# Bacillus subtilis rph – Rifampicin phosphotransferase [O34309]

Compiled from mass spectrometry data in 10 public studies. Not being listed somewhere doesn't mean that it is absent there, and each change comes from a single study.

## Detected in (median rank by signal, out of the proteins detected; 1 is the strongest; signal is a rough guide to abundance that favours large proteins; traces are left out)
spores and germinating cells — no. 250 of 1500 (1 study)
spores — no. 580 of 1800 (1 study)
cultured cells — no. 600 of 1700 (7 studies, 290 to 1000)
pellicle biofilm — no. 1400 of 2500 (1 study)

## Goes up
32 h vs 8 h of biofilm growth, in pellicle biofilm of Bacillus subtilis NCIB 3610: 1.7-fold (n=3)